## NP_001026533.1 26S proteasome non-ATPase regulatory subunit 3, Gallus gallus

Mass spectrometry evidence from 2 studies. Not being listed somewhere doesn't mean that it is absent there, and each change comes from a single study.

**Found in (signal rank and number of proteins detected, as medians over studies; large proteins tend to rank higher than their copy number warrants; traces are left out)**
• DF-1 cells | rank 240 of 2800 (1 study)
• DF-1 cells (Gallus gallus with Infectious bursal disease virus) | rank 290 of 2900 (1 study)
• upper beak epithelium | rank 470 of 1500 (1 study)
• egg tooth | rank 480 of 1400 (1 study)